Title: Chlorocebus sabaeus COPG1 (Coatomer subunit gamma)

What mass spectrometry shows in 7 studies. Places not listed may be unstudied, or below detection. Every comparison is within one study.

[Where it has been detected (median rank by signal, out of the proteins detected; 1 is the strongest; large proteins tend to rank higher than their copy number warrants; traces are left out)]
  Vero E6 cells (Chlorocebus sabaeus with Severe acute respiratory syndrome coronavirus 2): #360 of 2900 (6 studies, 270 to 950)
  COS-7 cells: #610 of 7900 (1 study)
  Vero E6 cells: #910 of 5100 (2 studies, 440 to 1400)